VDAC2 Non-selective voltage-gated ion channel VDAC2, Macaca mulatta

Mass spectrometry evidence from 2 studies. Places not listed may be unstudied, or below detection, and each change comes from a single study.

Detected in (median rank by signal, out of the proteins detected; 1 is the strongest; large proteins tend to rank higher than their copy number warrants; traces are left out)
  heart; rank 55 of 3300 (1 study)
  frontal pole; rank 81 of 6000 (1 study)
  hypothalamus; rank 83 of 6100 (1 study)
  superior temporal gyrus; rank 84 of 6000 (1 study)
  supramarginal gyrus; rank 86 of 6200 (1 study)
  hippocampus; rank 93 of 5800 (1 study)
  adrenal gland; rank 120 of 7100 (1 study)
  kidney; rank 120 of 5900 (1 study)
  pituitary gland; rank 130 of 7200 (1 study)
  thymus; rank 170 of 6800 (1 study)
  stomach; rank 170 of 6600 (1 study)
  pancreas; rank 170 of 5300 (1 study)
  primary visual cortex; rank 83 of 1200 (1 study)
  duodenum; rank 190 of 5900 (1 study)
  cecum; rank 200 of 6500 (1 study)
  ileocecum; rank 200 of 5300 (1 study)
  fallopian tube; rank 220 of 6400 (1 study)
  thyroid gland; rank 210 of 5000 (1 study)
  skeletal muscle; rank 140 of 2000 (1 study)
  ovary; rank 200 of 4400 (1 study)
  dorsolateral prefrontal cortex; rank 110 of 1100 (1 study)
  lung; rank 280 of 6200 (1 study)
  carotid artery; rank 240 of 4500 (1 study)
  spleen; rank 300 of 6400 (1 study)
  entorhinal cortex; rank 140 of 1300 (1 study)
  aortic arch; rank 290 of 4800 (1 study)
  femoral artery; rank 290 of 3500 (1 study)
  skin of back; rank 390 of 5300 (1 study)
  liver; rank 420 of 4900 (1 study)
  facial skin; rank 370 of 3400 (1 study)
  femoral vein; rank 400 of 3300 (1 study)
  uterus; rank 540 of 4800 (1 study)